Title: Cda, Cytidine deaminase in Mus musculus

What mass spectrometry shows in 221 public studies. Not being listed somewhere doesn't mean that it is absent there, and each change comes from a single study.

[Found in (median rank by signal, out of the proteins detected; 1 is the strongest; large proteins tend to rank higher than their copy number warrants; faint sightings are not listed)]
renal proximal tubule cells [rank 200 of 2000 (1 study)]
intestine [rank 480 of 6000 (4 studies, 430 to 670)]
Renca cells [rank 250 of 920 (1 study)]
kidney [rank 580 of 4800 (28 studies, middle half 410 to 640)]
kidney tubules [rank 700 of 6100 (2 studies, 660 to 730)]
pancreatic islets [rank 740 of 5900 (5 studies, 460 to 970)]
Hepa 1-6 cells [rank 860 of 6100 (2 studies, 420 to 1300)]
intestinal organoids [rank 810 of 4600 (3 studies, 480 to 2100)]
kidney cortex [rank 510 of 1700 (2 studies, 300 to 730)]
jejunum [rank 850 of 4500 (4 studies, 520 to 2100)]
pancreatic epithelial cells [rank 950 of 5400 (1 study)]
dorsal root ganglion [rank 1200 of 8800 (2 studies, 980 to 1500)]
urine [rank 520 of 1300 (2 studies, 410 to 620)]
sciatic nerve [rank 1200 of 6400 (5 studies, 460 to 1400)]
glomerulus [rank 1100 of 5100 (4 studies, 490 to 1900)]
lung adenocarcinoma cells [rank 1200 of 5500 (1 study)]
bEnd.3 cells [rank 1200 of 5300 (2 studies, 690 to 1700)]
NCU10K cells [rank 1000 of 3600 (1 study)]
cecum [rank 1200 of 4200 (1 study)]
midbrain [rank 1300 of 5100 (1 study)]
tear fluid [rank 700 of 1300 (2 studies, 680 to 720)]
mammary tumor cells [rank 1000 of 2800 (2 studies, 950 to 1100)]
small intestine [rank 1500 of 6000 (2 studies)]
peripheral nerve [rank 1100 of 2900 (1 study)]
intestinal crypt (Paneth cell-enriched) [rank 650 of 1000 (1 study)]
intestinal smooth muscle [rank 670 of 960 (1 study)]
abscess interface (Mus musculus with Staphylococcus aureus) [rank 1000 of 2200 (1 study)]
kidney (Mus musculus with Mouse kidney parvovirus) [rank 1000 of 2100 (1 study)]
spinal cord [rank 1300 of 3500 (3 studies, 890 to 1800)]
hypothalamus [rank 2000 of 6200 (6 studies, 1100 to 4000)]
muscle [rank 1600 of 3500 (1 study)]
calvarial osteoblasts [rank 1900 of 4800 (1 study)]
kidney abscess (Mus musculus with Staphylococcus aureus) [rank 1200 of 2100 (1 study)]
C2C12 cells [rank 2200 of 6100 (2 studies, 1600 to 2800)]
TtT/GF cells [rank 1300 of 2000 (1 study)]
MPC3 cells [rank 1500 of 2500 (1 study)]
primary hepatocytes [rank 2100 of 4900 (2 studies, 1500 to 2800)]
fibroblasts [rank 2100 of 4800 (1 study)]
embryonic fibroblasts [rank 2500 of 6700 (12 studies, middle half 2300 to 4200)]
reticulocytes [rank 1400 of 2000 (1 study)]
liver [rank 2400 of 5300 (56 studies, middle half 2000 to 3000)]
colon epithelial cells [rank 2500 of 5800 (2 studies, 720 to 4300)]
spinal cord stem cell cultures [rank 2900 of 7700 (1 study)]
small intestine epithelium [rank 2200 of 4200 (2 studies, 1700 to 2800)]
intestinal crypts [rank 2200 of 4100 (1 study)]
E0771 cells [rank 2700 of 6000 (1 study)]
pancreatic cancer cells [rank 3000 of 7100 (1 study)]
lung fibroblasts [rank 3000 of 7100 (1 study)]
LM3 cells [rank 2700 of 5800 (1 study)]
Paneth cells [rank 2400 of 4600 (1 study)]
hepatocytes [rank 2600 of 5300 (2 studies, 840 to 4400)]
small cell lung cancer cells [rank 2700 of 5700 (1 study)]
pericytes [rank 2600 of 5000 (1 study)]
kidney glomerulus [rank 3600 of 8800 (1 study)]
Paneth cells (Mus musculus with Salmonella enterica) [rank 2600 of 4600 (1 study)]
Pfa1 cells [rank 2500 of 4100 (1 study)]
thalamus [rank 3600 of 8800 (1 study)]
Ba/F3 cells [rank 2900 of 5700 (1 study)]
nucleus accumbens [rank 3000 of 5400 (1 study)]
cardiac outflow tract [rank 3300 of 6200 (1 study)]
NIH-3T3 cells [rank 2900 of 4900 (3 studies, 1600 to 3300)]
liver sinusoidal endothelial cells [rank 3400 of 6500 (1 study)]
kidney medullary cells [rank 2800 of 4200 (1 study)]
lung [rank 3700 of 7100 (4 studies, 2600 to 5600)]
brain [rank 3400 of 6000 (15 studies, middle half 2900 to 3800)]
retina [rank 3600 of 6100 (2 studies, 2800 to 4300)]
cortex [rank 3800 of 6700 (1 study)]
CD8+ T cells [rank 4100 of 7700 (1 study)]
cerebellum [rank 3800 of 6000 (3 studies, 3400 to 4100)]
spermatogonia [rank 4200 of 7300 (1 study)]
hippocampus [rank 4200 of 7000 (4 studies, 3000 to 4700)]
colon [rank 4300 of 7400 (2 studies, 3000 to 5600)]
ileum [rank 3900 of 6100 (1 study)]
proximal colon [rank 3900 of 5900 (1 study)]
LLC cells [rank 3800 of 5500 (1 study)]
cerebral cortex [rank 4300 of 7000 (2 studies, 4100 to 4500)]
stomach [rank 4700 of 8000 (2 studies, 4200 to 5100)]
primary myoblasts [rank 4100 of 6000 (1 study)]
intestinal epithelial cells [rank 4700 of 7300 (1 study)]
hepatoma cells [rank 5400 of 8600 (1 study)]
MIN6 cells [rank 5500 of 8300 (1 study)]
glomeruli [rank 6800 of 9700 (1 study)]

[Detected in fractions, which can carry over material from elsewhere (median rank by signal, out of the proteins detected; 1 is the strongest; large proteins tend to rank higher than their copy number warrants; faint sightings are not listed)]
kidney, nuclear extract [rank 500 of 7200 (1 study)]
C2C12 cells, cytoplasm [rank 1300 of 6900 (1 study)]
small intestinal epithelial cells, cytosol [rank 1200 of 4900 (1 study)]

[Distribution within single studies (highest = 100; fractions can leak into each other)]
brain 100, kidney 46, liver 18
kidney 100
cerebellum 100, hippocampus 88, cerebral cortex 28
kidney 100, liver 13, brain 13
kidney 100, small intestine 16, liver 8, brain 3, down to large intestine 3
sciatic nerve 100, dorsal spinal cord 41, dorsal root ganglion 39, paw skin 3

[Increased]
membrane fraction of bone marrow cells from INR leukemic mice co-cultured with bone marrow endothelial cells | Compound 27 Elovl1 inhibitor (7 days) vs vehicle | 1.8-fold (n=3)
brain of C57BL/6J mice | 4 weeks vs 1 week of age | 1.9-fold (n=9)
mini-gut organoids grown from mouse Lgr5+ intestinal stem cells in Matrigel | differentiated enterocyte-like state (Wnt inhibition with IWP-2) vs crypt-like state (Wnt stimulation with CHIR99021) | 13-fold (n=3)
mini-gut organoids grown in Matrigel from mouse Lgr5+ intestinal stem cells | differentiated (Wnt inhibition, IWP-2) vs crypt-like (Wnt stimulation, CHIR99021) | 13-fold (n=3)
small intestinal organoids from VillinCreER T2 Cdk8 flox/flox Cdk19 knockout mice | 4-OHT-induced Cdk8 deletion (Cdk8/19 knockout) vs ethanol vehicle | 1.6-fold (n=3)
kidney of C57BL/6J mice | 4 weeks vs 1 week of age | 3.8-fold (n=10)
liver of mice | CDAHFD vs regular chow | 1.6-fold (n=6)
liver of mice | advanced NASH (fibrotic) vs normal | 1.5-fold (n=8)
liver of mice | old (19-21 months) vs young adult (3-4 months) | quantified only in Old (n=5)
cytoplasmic fraction of livers from 3-month-old C57BL/6 mice | hepatocyte-specific Atg7 knockout vs control | 2.8-fold
distant normal liver tissue of mice with hepatocellular carcinoma | HCC recurrence vs no recurrence | 1.8-fold (n=7)
liver of mice | high-fat diet vs normal chow diet | 1.9-fold (n=8)
mouse mammary tumour cells with a conditional p38a (Mapk14) allele, SILAC-labelled cultures | p38a deletion (4-hydroxytamoxifen) vs ethanol vehicle | 1.5-fold (n=7)
pancreas of mice | cerulein-induced acute pancreatitis vs sham | 2.6-fold (n=6)
sciatic nerve of C57BL/6J mice | 14-week-old vs 4-week-old females | 2-fold (n=3)

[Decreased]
EpCAM+ colonic epithelial cells sorted from distal colon of C57BL/6 mice | wild-type C. rodentium-attached cells (6 dpi) vs uninfected | 3.9-fold (n=3)
EpCAM+ colonic epithelial cells sorted from distal colon of C57BL/6 mice | CRM12 C. rodentium-attached cells (6 dpi) vs uninfected | 3.1-fold (n=3)
EpCAM+ colonic epithelial cells sorted from distal colon of C57BL/6 mice | C. rodentium-attached vs non-attached cells, CRM12 infection at 6 dpi | 1.4-fold (n=3)
distal colon of mice | treated vs untreated | 2.5-fold (n=8)
duodenum of adult MCPT5Cre x ST2f/f mast cell ST2 conditional knockout mice | Hpb infection (day 14) vs naive, in mast cell ST2 cKO mice | 1.7-fold (n=4)
intestinal epithelial cells isolated from the colon of mice | wild-type Citrobacter rodentium infection vs uninfected | 1.8-fold (n=2)
kidney of adult mice | unilateral ureteral obstruction vs sham operation | 4.7-fold (n=5)
Lin-negative leukemia stem cells sorted from spleens of leukemic mice | Slc6a6 (TauT) knockout vs wild type | 1.9-fold (n=5)
liver of mice | Suox knockout vs wild type | 2.3-fold (n=5)
cytoplasmic fraction of livers from 3-month-old C57BL/6 mice | p62 T352A knock-in vs p62 wild type, both with hepatocyte Atg7 knockout | 3.6-fold
liver of mice | treadmill exercise training vs sedentary, both on a high-fat diet | 1.7-fold (n=8)
mouse prostate cancer MPC3 cells | RNF185 shRNA knockdown vs empty pLKO vector control | 1.6-fold (n=3)
mouse NIH-3T3 fibroblasts | valinomycin vs vehicle | 2.1-fold (n=3)
pancreatic islets of female mice | beta-cell Vps41 knockout vs floxed control | 1.6-fold (n=3)
primary hepatocytes isolated from liver of adult male C57BL/6NTac mice and 2D-cultured vs liver of adult male C57BL/6NTac mice | 24 h 2D culture of primary hepatocytes vs whole liver | 3.8-fold (n=8)
sorted male germ cells from mouse testis | zygotene vs leptotene spermatocytes | quantified only in Leptotene (n=3)
tears of adult female mice | corneal abrasion (18 h) vs basal, in Pax6+/+ mice | 1.6-fold (n=5)
tears of adult female mice | corneal abrasion (18 h) vs basal, in Pax6+/- mutant mice | 1.9-fold (n=5)
tears of adult male mice | corneal abrasion (18 h) vs basal, in Pax6+/- mutant mice | 1.8-fold (n=5)

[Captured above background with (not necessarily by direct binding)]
microcystin-LR bead pull-downs from mouse embryonic fibroblasts | microcystin-LR beads vs empty beads, double knockout cells | 2.1-fold (n=3)

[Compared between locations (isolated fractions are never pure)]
Mus musculus | abscess interface vs cortex, 10 days post infection | 7.9-fold lower (n=2)
Mus musculus | distal vs proximal colon epithelium | 2.2-fold lower (n=4)
Mus musculus | kidney vs brain | 2.2-fold lower (n=2)
Mus musculus | kidney vs brain | 7.4-fold higher (n=2)
Mus musculus nuclear extract | kidney vs liver, ZT4 | 9-fold higher (n=3)
Mus musculus nuclear extract | kidney vs liver, ZT7 | 18-fold higher (n=3)
Mus musculus nuclear extract | kidney vs liver, ZT10 | 9.4-fold higher (n=3)
Mus musculus | abscess vs cortex, 4 days post infection | 2.5-fold lower (n=3)
Mus musculus | Lgr5-high cells vs Lgr5-low cells | 1.6-fold lower (n=12)
Mus musculus | liver vs brain | 5.7-fold lower (n=2)
Mus musculus | lung vs kidney | quantified only in kidney (n=3)
Mus musculus nuclear extract | lung vs liver, ZT10 | 3.4-fold lower (n=3)